== Danio rerio ehd2b (EH domain-containing protein 2b) ==

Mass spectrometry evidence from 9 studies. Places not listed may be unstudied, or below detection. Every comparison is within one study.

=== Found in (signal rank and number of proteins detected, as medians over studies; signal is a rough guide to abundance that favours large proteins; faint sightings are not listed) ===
• PAC2 cells [rank 430 of 6400 (1 study)]
• atrium [rank 490 of 5300 (1 study)]
• ventricle [rank 520 of 5000 (1 study)]
• testis [rank 290 of 1100 (1 study)]
• heart [rank 390 of 1200 (1 study)]
• gastrointestinal tract [rank 540 of 1700 (1 study)]
• larval trunk [rank 1500 of 5700 (1 study)]
• eye [rank 1700 of 2700 (1 study)]
• sperm [rank 2900 of 4700 (1 study)]
• liver [rank 3100 of 5200 (1 study)]

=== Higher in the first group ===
• zebrafish PAC2 embryonic cell line cultured cells; day 28 (late stationary phase) vs day 4 (early exponential phase): 1.9x (n=3)
• zebrafish PAC2 embryonic cell line cultured cells; day 18 (early stationary phase) vs day 7 (mid-exponential phase): 1.8x (n=3)